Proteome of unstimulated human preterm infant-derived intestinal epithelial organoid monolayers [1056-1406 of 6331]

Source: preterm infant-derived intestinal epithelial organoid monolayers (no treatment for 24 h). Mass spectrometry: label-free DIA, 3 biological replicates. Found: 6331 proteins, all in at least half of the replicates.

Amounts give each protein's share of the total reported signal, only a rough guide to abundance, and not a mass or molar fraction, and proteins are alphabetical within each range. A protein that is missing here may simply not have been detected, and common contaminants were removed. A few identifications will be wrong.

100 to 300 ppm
ABHD10 (Palmitoyl-protein thioesterase ABHD10, mitochondrial); ABHD14B (Putative protein-lysine deacylase ABHD14B); ACOT13 (Acyl-coenzyme A thioesterase 13); ACP1 (Low molecular weight phosphotyrosine protein phosphatase); ADI1 (Acireductone dioxygenase); ALYREF (THO complex subunit 4); ANKRD22 (Ankyrin repeat domain-containing protein 22); ANXA1 (Annexin A1); ANXA7 (Annexin A7); AP1G1 (AP-1 complex subunit gamma-1); AP2A1 (AP-2 complex subunit alpha-1); ARPC1A (Actin-related protein 2/3 complex subunit 1A); ARRB1 (Beta-arrestin-1); ATP6V1A (V-type proton ATPase catalytic subunit A); BPHL (Serine hydrolase BPHL); BRI3BP (BRI3-binding protein); C8orf82 (UPF0598 protein C8orf82); CAD (Multifunctional protein CAD); CAMK2B/CAMK2G (Calcium/calmodulin-dependent protein kinase type II subunit beta); CCT6B (T-complex protein 1 subunit zeta-2); CD46 (Membrane cofactor protein); CDA (Cytidine deaminase); CHMP5 (Charged multivesicular body protein 5); CISD2 (CDGSH iron-sulfur domain-containing protein 2); CPOX (Oxygen-dependent coproporphyrinogen-III oxidase, mitochondrial); CRYZ (Quinone oxidoreductase); CXADR (Coxsackievirus and adenovirus receptor).
DEK (Protein DEK); DHX15 (ATP-dependent RNA helicase DHX15); DNAJA2 (DnaJ homolog subfamily A member 2); DNPH1 (5-hydroxymethyl-dUMP N-hydrolase); DPP3 (Dipeptidyl peptidase 3); DTYMK (Thymidylate kinase); EHD1 (EH domain-containing protein 1); EIF2S1 (Eukaryotic translation initiation factor 2 subunit 1); EIF3M (Eukaryotic translation initiation factor 3 subunit M); EIF4A3 (Eukaryotic initiation factor 4A-III); FAHD1 (Oxaloacetate tautomerase FAHD1, mitochondrial); FDXR (NADPH:adrenodoxin oxidoreductase, mitochondrial); G6PD (Glucose-6-phosphate 1-dehydrogenase); GARS1 (Glycine--tRNA ligase); GBE1 (1,4-alpha-glucan-branching enzyme); GLRX (Glutaredoxin-1); GMPPB (Mannose-1-phosphate guanylyltransferase catalytic subunit beta); GSTA1/GSTA2/GSTA3 (Glutathione S-transferase A1); HDLBP (Vigilin); HEBP2 (Heme-binding protein 2); HEXA (Beta-hexosaminidase subunit alpha); HIBCH (3-hydroxyisobutyryl-CoA hydrolase, mitochondrial); IARS2 (Isoleucine--tRNA ligase, mitochondrial); KIF13B (Kinesin-like protein KIF13B); LBR (Delta(14)-sterol reductase LBR); LIN7C (Protein lin-7 homolog C); LRPAP1 (Alpha-2-macroglobulin receptor-associated protein).
LRRFIP1 (Leucine-rich repeat flightless-interacting protein 1); LYPLA1 (Acyl-protein thioesterase 1); MAOA (Amine oxidase [flavin-containing] A); ME1 (NADP-dependent malic enzyme); MFGE8 (Lactadherin); NAPRT (Nicotinate phosphoribosyltransferase); NDUFC2 (NADH dehydrogenase [ubiquinone] 1 subunit C2); NSFL1C (NSFL1 cofactor p47); PABPN1/BCL2L2 (Polyadenylate-binding protein 2); PAFAH1B3 (Platelet-activating factor acetylhydrolase IB subunit alpha1); PAPSS2 (Bifunctional 3'-phosphoadenosine 5'-phosphosulfate synthase 2); PPP2R2A (Serine/threonine-protein phosphatase 2A 55 kDa regulatory subunit B alpha isoform); PSMD1 (26S proteasome non-ATPase regulatory subunit 1); PTMA (Prothymosin alpha); PTMS (Parathymosin); PUF60 (Poly(U)-binding-splicing factor PUF60); RPS27L (Ribosomal protein eS27-like); RRAS (Ras-related protein R-Ras); RTCB (RNA-splicing ligase RtcB homolog); RUVBL2 (RuvB-like 2); S100A16 (Protein S100-A16); SEC11A (Signal peptidase complex catalytic subunit SEC11A); SEC13 (Protein SEC13 homolog); SELENBP1 (Methanethiol oxidase); SF3B3 (Splicing factor 3B subunit 3); SH3GL1 (Endophilin-A2); SLC30A1 (Proton-coupled zinc antiporter SLC30A1).
TARDBP (TAR DNA-binding protein 43); TARS1 (Threonine--tRNA ligase 1, cytoplasmic); TAX1BP3 (Tax1-binding protein 3); TFAM (Transcription factor A, mitochondrial); TMCO1 (Calcium load-activated calcium channel); TMEM33 (Transmembrane protein 33); USP9X (Ubiquitin carboxyl-terminal hydrolase 9X); VAPB (Vesicle-associated membrane protein-associated protein B/C); VPS29 (Vacuolar protein sorting-associated protein 29); VPS35 (Vacuolar protein sorting-associated protein 35).

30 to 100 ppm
ABI1 (Abl interactor 1); ACAT1 (Acetyl-CoA acetyltransferase, mitochondrial); ACOT2/ACOT1 (Acyl-coenzyme A thioesterase 2, mitochondrial); ACSL4 (Long-chain-fatty-acid--CoA ligase 4); ACTR1B/ACTR1A (Beta-centractin); ADAM10 (Disintegrin and metalloproteinase domain-containing protein 10); AGMAT (Guanidino acid hydrolase, mitochondrial); AGPS (Alkyldihydroxyacetonephosphate synthase, peroxisomal); AGRN (Agrin); AIMP1 (Aminoacyl tRNA synthase complex-interacting multifunctional protein 1); AIMP2 (Aminoacyl tRNA synthase complex-interacting multifunctional protein 2); ALPI (Intestinal-type alkaline phosphatase); ALPP/ALPI/ALPG (Alkaline phosphatase, placental type); ANP32B (Acidic leucine-rich nuclear phosphoprotein 32 family member B); ANXA13 (Annexin A13); AP1S1 (AP-1 complex subunit sigma-1A); ARF5 (ADP-ribosylation factor 5); ARHGAP1 (Rho GTPase-activating protein 1); ARHGAP18 (Rho GTPase-activating protein 18); ATAD3A (ATPase family AAA domain-containing protein 3A); ATAD3B/ATAD3A (ATPase family AAA domain-containing protein 3B); ATL3 (Atlastin-3); ATP13A1 (Endoplasmic reticulum transmembrane helix translocase); ATP5MJ (ATP synthase F(0) complex subunit j, mitochondrial); BID (BH3-interacting domain death agonist); CAB39 (Calcium-binding protein 39).
CACYBP (Calcyclin-binding protein); CAPN5 (Calpain-5); CASP3 (Caspase-3); CBX3 (Chromobox protein homolog 3); CCAR2 (Cell cycle and apoptosis regulator protein 2); CCDC6 (Coiled-coil domain-containing protein 6); CD47 (Leukocyte surface antigen CD47); CDC37 (Hsp90 co-chaperone Cdc37); CDK5RAP3 (CDK5 regulatory subunit-associated protein 3); CDV3 (Protein CDV3 homolog); CEACAM6 (Cell adhesion molecule CEACAM6); CERS2 (Ceramide synthase 2); CHMP2B (Charged multivesicular body protein 2b); CIB1 (Calcium and integrin-binding protein 1); CLINT1 (Clathrin interactor 1); CLMN (Calmin); CLRN3 (Clarin-3); CLTB (Clathrin light chain B); CMBL (Carboxymethylenebutenolidase homolog); COL17A1 (Collagen alpha-1(XVII) chain); COPE (Coatomer subunit epsilon); COX6B1 (Cytochrome c oxidase subunit 6B1); CPNE3 (Copine-3); CSNK1A1 (Casein kinase I isoform alpha); CYFIP1 (Cytoplasmic FMR1-interacting protein 1); DAD1 (Dolichyl-diphosphooligosaccharide--protein glycosyltransferase subunit DAD1).
DAZAP1 (DAZ-associated protein 1); DCXR (L-xylulose reductase); DDB1 (DNA damage-binding protein 1); DDRGK1 (DDRGK domain-containing protein 1); DEPTOR (DEP domain-containing mTOR-interacting protein); DERL1 (Derlin-1); DES (Desmin); DNAJB11 (DnaJ homolog subfamily B member 11); DNPEP (Aspartyl aminopeptidase); DOP1B (Protein DOP1B); DYNC1LI2 (Cytoplasmic dynein 1 light intermediate chain 2); EHBP1L1 (EH domain-binding protein 1-like protein 1); EIF3C (Eukaryotic translation initiation factor 3 subunit C); EIF3E (Eukaryotic translation initiation factor 3 subunit E); EIF3F (Eukaryotic translation initiation factor 3 subunit F); EIF3H (Eukaryotic translation initiation factor 3 subunit H); EIF4E (Eukaryotic translation initiation factor 4E); EIF4G1 (Eukaryotic translation initiation factor 4 gamma 1); EIF4G2 (Eukaryotic translation initiation factor 4 gamma 2); ELOB (Elongin-B); EPHX1 (Epoxide hydrolase 1); EPHX2 (Bifunctional epoxide hydrolase 2); ESYT2 (Extended synaptotagmin-2); FAM3B (Protein FAM3B); FARSA (Phenylalanine--tRNA ligase alpha subunit); FIS1 (Mitochondrial fission 1 protein).
FLII (Protein flightless-1 homolog); FUBP1 (Far upstream element-binding protein 1); FUT3 (3-galactosyl-N-acetylglucosaminide 4-alpha-L-fucosyltransferase FUT3); GAL3ST1 (Galactosylceramide sulfotransferase); GALK1 (Galactokinase); GALM (Galactose mutarotase); GBP2 (Guanylate-binding protein 2); GCN1 (Stalled ribosome sensor GCN1); GET3 (ATPase GET3); GNA13 (Guanine nucleotide-binding protein subunit alpha-13); GNPNAT1 (Glucosamine 6-phosphate N-acetyltransferase); GOLGA4 (Golgin subfamily A member 4); GORASP2 (Golgi reassembly-stacking protein 2); GRHPR (Glyoxylate reductase/hydroxypyruvate reductase); GRPEL1 (GrpE protein homolog 1, mitochondrial); GYG1 (Glycogenin-1); HACD3 (Very-long-chain (3R)-3-hydroxyacyl-CoA dehydratase 3); HDAC1 (Histone deacetylase 1); HHLA2 (HERV-H LTR-associating protein 2); HID1 (Protein HID1); HMGB2 (High mobility group protein B2); HMGN1 (Non-histone chromosomal protein HMG-14); HMOX2 (Heme oxygenase 2); HNRNPA0 (Heterogeneous nuclear ribonucleoprotein A0); HPGD (15-hydroxyprostaglandin dehydrogenase [NAD(+)]); HSPH1 (Heat shock protein 105 kDa).
IDH3B (Isocitrate dehydrogenase [NAD] subunit beta, mitochondrial); IDH3G (Isocitrate dehydrogenase [NAD] subunit gamma, mitochondrial); IPO7 (Importin-7); ITGA2 (Integrin alpha-2); ITGA3 (Integrin alpha-3); ITGAV (Integrin alpha-V); ITPR3 (Inositol 1,4,5-trisphosphate-gated calcium channel ITPR3); JPT1 (Jupiter microtubule associated homolog 1); KARS1 (Lysine--tRNA ligase); KHDRBS1 (KH domain-containing, RNA-binding, signal transduction-associated protein 1); KIAA2013 (Uncharacterized protein KIAA2013); KLC4 (Kinesin light chain 4); LCT (Lactase/phlorizin hydrolase); LLGL2 (LLGL scribble cell polarity complex component 2); LMNB2 (Lamin-B2); LONP1 (Lon protease homolog, mitochondrial); LPCAT4 (Lysophospholipid acyltransferase LPCAT4); LSR (Lipolysis-stimulated lipoprotein receptor); MAGOH/MAGOHB (Protein mago nashi homolog); MAGT1 (Dolichyl-diphosphooligosaccharide--protein glycosyltransferase subunit MAGT1); MAPK1 (Mitogen-activated protein kinase 1); MAPK3 (Mitogen-activated protein kinase 3); MATR3 (Matrin-3); MCTS1 (Malignant T-cell-amplified sequence 1); ME2 (NAD-dependent malic enzyme, mitochondrial); MESD (LRP chaperone MESD).
MGAT1 (Alpha-1,3-mannosyl-glycoprotein 2-beta-N-acetylglucosaminyltransferase); MMAB (Corrinoid adenosyltransferase MMAB); MMUT (Methylmalonyl-CoA mutase, mitochondrial); MPDU1 (Mannose-P-dolichol utilization defect 1 protein); MTAP (S-methyl-5'-thioadenosine phosphorylase); MTDH (Protein LYRIC); MVK (Mevalonate kinase); MYO1A (Unconventional myosin-Ia); MYO5B (Unconventional myosin-Vb); NAGA (Alpha-N-acetylgalactosaminidase); NAPA (Alpha-soluble NSF attachment protein); NAXE (NAD(P)H-hydrate epimerase); NCKAP1 (Nck-associated protein 1); NCLN (BOS complex subunit NCLN); NDUFA10 (NADH dehydrogenase [ubiquinone] 1 alpha subcomplex subunit 10, mitochondrial); NEDD8 (Ubiquitin-like protein NEDD8); NIPSNAP2 (Protein NipSnap homolog 2); NIT1 (Deaminated glutathione amidase); NMT1 (Glycylpeptide N-tetradecanoyltransferase 1); NOMO1/NOMO2 (BOS complex subunit NOMO1); NSF (Vesicle-fusing ATPase); NT5C2 (Cytosolic purine 5'-nucleotidase); NUP155 (Nuclear pore complex protein Nup155); OCLN (Occludin); OGDHL (2-oxoglutarate dehydrogenase-like, mitochondrial); OTUB1 (Ubiquitin thioesterase OTUB1).
OXSR1 (Serine/threonine-protein kinase OSR1); PADI2 (Protein-arginine deiminase type-2); PAK2 (Serine/threonine-protein kinase PAK 2); PBDC1 (Protein PBDC1); PBXIP1 (Pre-B-cell leukemia transcription factor-interacting protein 1); PCMT1 (Protein-L-isoaspartate(D-aspartate) O-methyltransferase); PDLIM4 (PDZ and LIM domain protein 4); PDZK1 (Na(+)/H(+) exchange regulatory cofactor NHE-RF3); PFN2 (Profilin-2); PLGRKT (Plasminogen receptor (KT)); PLPBP (Pyridoxal phosphate homeostasis protein); PPCS (Phosphopantothenate--cysteine ligase); PPP1R3G (Protein phosphatase 1 regulatory subunit 3G); PPP1R7 (Protein phosphatase 1 regulatory subunit 7); PPP2CA (Serine/threonine-protein phosphatase 2A catalytic subunit alpha isoform); PRKAR2A (cAMP-dependent protein kinase type II-alpha regulatory subunit); PRKCD (Protein kinase C delta type); PRKDC (DNA-dependent protein kinase catalytic subunit); PSAT1 (Phosphoserine aminotransferase); PSMC4 (26S proteasome regulatory subunit 6B); PSMD12 (26S proteasome non-ATPase regulatory subunit 12); PSMD3 (26S proteasome non-ATPase regulatory subunit 3); PSMD5 (26S proteasome non-ATPase regulatory subunit 5); PSMD7 (26S proteasome non-ATPase regulatory subunit 7); PSMD8 (26S proteasome non-ATPase regulatory subunit 8); RAB21 (Ras-related protein Rab-21).
RAB3A (Ras-related protein Rab-3A); RAB5A (Ras-related protein Rab-5A); RAB5B (Ras-related protein Rab-5B); RAB8B (Ras-related protein Rab-8B); RABL6 (Rab-like protein 6); RALYL (RNA-binding Raly-like protein); RCC1 (Regulator of chromosome condensation); REEP5 (Receptor expression-enhancing protein 5); RETREG3 (Reticulophagy regulator 3); RHPN2 (Rhophilin-2); RO60 (RNA-binding protein RO60); RPL36AL (Ribosomal protein eL42-like); RPL37A (Large ribosomal subunit protein eL43); RPL39 (Large ribosomal subunit protein eL39); RSU1 (Ras suppressor protein 1); RUSF1 (RUS family member 1); SACM1L (Phosphatidylinositol-3-phosphatase SAC1); SAMM50 (Sorting and assembly machinery component 50 homolog); SARNP (SAP domain-containing ribonucleoprotein); SCAMP2 (Secretory carrier-associated membrane protein 2); SCCPDH (Saccharopine dehydrogenase-like oxidoreductase); SCFD1 (Sec1 family domain-containing protein 1); SDCBP2 (Syntenin-2); SEC62 (Translocation protein SEC62); SELENOF (Selenoprotein F); SERBP1 (SERPINE1 mRNA-binding protein 1).
SET (Protein SET); SF1 (Splicing factor 1); SF3B2 (Splicing factor 3B subunit 2); SIAE (Sialate O-acetylesterase); SLC25A10 (Mitochondrial dicarboxylate carrier); SLC25A12/SLC25A13 (Electrogenic aspartate/glutamate antiporter SLC25A12, mitochondrial); SLC25A13 (Electrogenic aspartate/glutamate antiporter SLC25A13, mitochondrial); SLC27A2 (Long-chain fatty acid transport protein 2); SLC3A2 (Amino acid transporter heavy chain SLC3A2); SLIRP (SRA stem-loop-interacting RNA-binding protein, mitochondrial); SMS (Spermine synthase); SNRPF (Small nuclear ribonucleoprotein F); SNX9 (Sorting nexin-9); SPATS2L (SPATS2-like protein); SPCS3 (Signal peptidase complex subunit 3); SPR (Sepiapterin reductase); SRP68 (Signal recognition particle subunit SRP68); SRP72 (Signal recognition particle subunit SRP72); SRSF9 (Serine/arginine-rich splicing factor 9); SSB (Lupus La protein); ST14 (Suppressor of tumorigenicity 14 protein); STX6 (Syntaxin-6); STXBP2 (Syntaxin-binding protein 2); SYNGR2 (Synaptogyrin-2); SYNJ2BP (Synaptojanin-2-binding protein); TDP2 (Tyrosyl-DNA phosphodiesterase 2).
TEP1 (Telomerase protein component 1); TM7SF2 (Delta(14)-sterol reductase TM7SF2); TMBIM1 (Protein lifeguard 3); TMEM120A (Transmembrane protein 120A); TMT1B (Thiol S-methyltransferase TMT1B); TOMM40 (Mitochondrial import receptor subunit TOM40 homolog); TOMM70 (Mitochondrial import receptor subunit TOM70); TPD52L2 (Tumor protein D54); TRIM25 (E3 ubiquitin/ISG15 ligase TRIM25); TSPAN13 (Tetraspanin-13); UBE2I (SUMO-conjugating enzyme UBC9); UBE2M (NEDD8-conjugating enzyme Ubc12); UFD1 (Ubiquitin recognition factor in ER-associated degradation protein 1); UFL1 (E3 UFM1-protein ligase 1); UGGT2/UGGT1 (UDP-glucose:glycoprotein glucosyltransferase 2); UQCRH (Cytochrome b-c1 complex subunit 6, mitochondrial); USP14 (Ubiquitin carboxyl-terminal hydrolase 14); VAMP3 (Vesicle-associated membrane protein 3); VARS1 (Valine--tRNA ligase); VKORC1 (Vitamin K epoxide reductase complex subunit 1); VMP1 (Vacuole membrane protein 1); VTA1 (Vacuolar protein sorting-associated protein VTA1 homolog); WARS1 (Tryptophan--tRNA ligase, cytoplasmic); YBX3/YBX1/YBX2 (Y-box-binding protein 3); YIPF4 (Protein YIPF4); ZZEF1 (Zinc finger ZZ-type and EF-hand domain-containing protein 1).